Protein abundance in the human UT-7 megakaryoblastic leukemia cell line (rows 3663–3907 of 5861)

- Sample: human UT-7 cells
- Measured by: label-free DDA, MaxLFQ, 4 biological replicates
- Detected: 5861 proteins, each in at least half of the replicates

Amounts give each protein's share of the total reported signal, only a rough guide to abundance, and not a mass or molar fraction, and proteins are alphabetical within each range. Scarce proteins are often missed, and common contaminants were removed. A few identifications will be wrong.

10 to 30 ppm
gene,protein id
AAGAB,Q6PD74
ACAA1,P09110
ACTR10,Q9NZ32
ACTR8,Q9H981
AKT1,P31749
ANAPC2,Q9UJX6
ANKS1A,Q92625
APAF1,O14727
APLP2,Q06481
ARID4B,Q4LE39
ARMC10,Q8N2F6
ARRB2,P32121
ASCC1,Q8N9N2
ASPM,Q8IZT6
BAG1,Q99933
BLOC1S5,Q8TDH9
BLTP3A,Q6BDS2
BRAP,Q7Z569
BRD8,Q9H0E9
BRI3BP,Q8WY22
C11orf68,Q9H3H3
CARD9,Q9H257
CCDC137,Q6PK04
CD46,P15529
CDAN1,Q8IWY9
CDCA2,Q69YH5
CDK7,P50613
CDKAL1,Q5VV42
CEP250,Q9BV73
CERS6,Q6ZMG9
CGAS,Q8N884
CHMP4A,Q9BY43
CLK3,P49761
CMIP,Q8IY22
COA3,Q9Y2R0
COA6,Q5JTJ3
COG2,Q14746
COQ8A,Q8NI60
COQ9,O75208
COX7A2L,O14548
CRELD2,Q6UXH1
CRLF3,Q8IUI8
CTSH,P09668
CTU1,Q7Z7A3
CUSTOS,Q96C57
CYB5R4,Q7L1T6
DCTD,P32321
DGAT1,O75907
DHODH,Q02127
DNAJA4,Q8WW22
DNAJC1,Q96KC8
DNMBP,Q6XZF7
DNTTIP1,Q9H147
DTD1,Q8TEA8
DUSP3,P51452
EDEM3,Q9BZQ6
EIF2AK4,Q9P2K8
ERCC5,P28715
ERGIC3,Q9Y282
EXOC6,Q8TAG9
EXOSC3,Q9NQT5
FAHD2A,Q96GK7
FAM210A,Q96ND0
FAM76B,Q5HYJ3
FKBPL,Q9UIM3
FXYD5,Q96DB9
GALC,P54803
GATA2,P23769
GATB,O75879
GFI1B,Q5VTD9
GGA1,Q9UJY5
GK/GK3,P32189
GNE,Q9Y223
GOLGA5,Q8TBA6
GPALPP1,Q8IXQ4
GPN1,Q9HCN4
GTF2E1,P29083
GTF3C2,Q8WUA4
GTF3C3,Q9Y5Q9
HDHD3,Q9BSH5
HECTD3,Q5T447
HELLS,Q9NRZ9
HERC1,Q15751
HERC4,Q5GLZ8
IER3IP1,Q9Y5U9
IL16,Q14005
INTS11,Q5TA45
INTS2,Q9H0H0
IRAK4,Q9NWZ3
IRGQ,Q8WZA9
ISCU,Q9H1K1
ISG15,P05161
KIAA2013,Q8IYS2
KIF20A,O95235
L3MBTL2,Q969R5
LACTB,P83111
LAGE3,Q14657
LEMD2,Q8NC56
LMAN2L,Q9H0V9
LOXL3,P58215
LSM1,O15116
LYPLAL1,Q5VWZ2
MAP3K20,Q9NYL2
MAPK1IP1L,Q8NDC0
MARK3,P27448
MBD2,Q9UBB5
MECR,Q9BV79
MED14,O60244
MED15,Q96RN5
MED4,Q9NPJ6
MEF2D,Q14814
MFF,Q9GZY8
MFSD10,Q14728
MGME1,Q9BQP7
MKRN2,Q9H000
MMAB,Q96EY8
MPDU1,O75352
MRPL16,Q9NX20
MRPL18,Q9H0U6
MRPL20,Q9BYC9
MRPL23,Q16540
MRPL27,Q9P0M9
MRPL40,Q9NQ50
MRPS24,Q96EL2
MRPS25,P82663
MRPS6,P82932
MVD,P53602
MYLK,Q15746
NAGA,P17050
NCAPG2,Q86XI2
NCEH1,Q6PIU2
NDUFA2,O43678
NFATC2,Q13469
NFIA,Q12857
NFU1,Q9UMS0
NHEJ1,Q9H9Q4
NISCH,Q9Y2I1
NIT1,Q86X76
NOP10,Q9NPE3
NOPCHAP1,Q8N5I9
NSMCE2,Q96MF7
NUDCD3,Q8IVD9
NUDT16L1,Q9BRJ7
NUMB,P49757
OVCA2,Q8WZ82
PBX2,P40425
PDCD2,Q16342
PEX3,P56589
PIGK,Q92643
PIKFYVE,Q9Y2I7
PINX1,Q96BK5
PIP5K1A,Q99755
PISD,Q9UG56
PNKD,Q8N490
PNPLA6,Q8IY17
POLR3D,P05423
PPP2CB,P62714
PPP2R5A,Q15172
PPP2R5E,Q16537
PPP4R3B,Q5MIZ7
PRDM2,Q13029
PRKCI,P41743
PRUNE1,Q86TP1
PTER,Q96BW5
PTGR3,Q8N4Q0
PTTG1IP,P53801
QDPR,P09417
QRSL1,Q9H0R6
RABEPK,Q7Z6M1
RABGAP1L,Q5R372
RABGEF1,Q9UJ41
RABGGTB,P53611
RABIF,P47224
RAD18,Q9NS91
RAP1A,P62834
RAP2C,Q9Y3L5
RASA1,P20936
RBM5,P52756
RBM7,Q9Y580
RCC1L,Q96I51
RFX1,P22670
RILP,Q96NA2
RIOX1,Q9H6W3
RMDN1,Q96DB5
RMND5A,Q9H871
RNF123,Q5XPI4
RPS6KA4,O75676
RRN3,Q9NYV6
RSRC2,Q7L4I2
SCAF1,Q9H7N4
SDF2,Q99470
SDSL,Q96GA7
SELENOF,O60613
SEMA4D,Q92854
SHFL,Q9NUL5
SKA3,Q8IX90
SLC25A20,O43772
SLC39A7,Q92504
SLC7A1,P30825
SLMAP,Q14BN4
SMG8,Q8ND04
SMIM1,B2RUZ4
SNIP1,Q8TAD8
SNX15,Q9NRS6
SQLE,Q14534
SRFBP1,Q8NEF9
STAG1,Q8WVM7
STEAP3,Q658P3
STON2,Q8WXE9
STRIP1,Q5VSL9
TACC2,O95359
TBC1D2,Q9BYX2
TBC1D5,Q92609
TBCC,Q15814
TCF20,Q9UGU0
TDP1,Q9NUW8
TGOLN2,O43493
THNSL1,Q8IYQ7
TIMMDC1,Q9NPL8
TMBIM6,P55061
TMED4,Q7Z7H5
TMEM11,P17152
TMOD1,P28289
TNFAIP8L2,Q6P589
TOPBP1,Q92547
TP53,P04637
TRAM1,Q15629
TRIM27,P14373
TRIT1,Q9H3H1
TRPV2,Q9Y5S1
TTC38,Q5R3I4
UGDH,O60701
UNK,Q9C0B0
UTP23,Q9BRU9
VPS36,Q86VN1
VPS50,Q96JG6
WDR62,O43379
WDR76,Q9H967
XRN1,Q8IZH2
YJU2,Q9BW85
ZBTB11,O95625
ZFP91,Q96JP5
ZNF146,Q15072
ZNF330,Q9Y3S2
ZNF787,Q6DD87